== rpl18a Large ribosomal subunit protein eL20, Salmo salar ==

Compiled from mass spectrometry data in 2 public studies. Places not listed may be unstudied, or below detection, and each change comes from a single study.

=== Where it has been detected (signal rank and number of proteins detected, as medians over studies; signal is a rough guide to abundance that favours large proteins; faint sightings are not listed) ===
pituitary gland; no. 450 of 9400 (1 study)
skin mucus; no. 220 of 860 (1 study)
telencephalon; no. 1600 of 9700 (1 study)
optic tectum; no. 3300 of 9400 (1 study)
cerebellum; no. 4900 of 9300 (1 study)
medulla oblongata; no. 6100 of 9100 (1 study)